**LMNB1 – Lamin B1 in Felis catus**

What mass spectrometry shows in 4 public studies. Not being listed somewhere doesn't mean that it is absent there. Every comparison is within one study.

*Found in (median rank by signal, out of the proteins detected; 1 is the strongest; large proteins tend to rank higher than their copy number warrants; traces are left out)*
- renal cortex	no. 200 of 2600 (1 study)
- renal medulla	no. 300 of 2400 (1 study)
- heart	no. 300 of 530 (1 study)
- oocytes	no. 1100 of 3200 (1 study)
- connective tissue	no. 1200 of 1800 (1 study)
- skeletal muscle	no. 1300 of 2100 (1 study)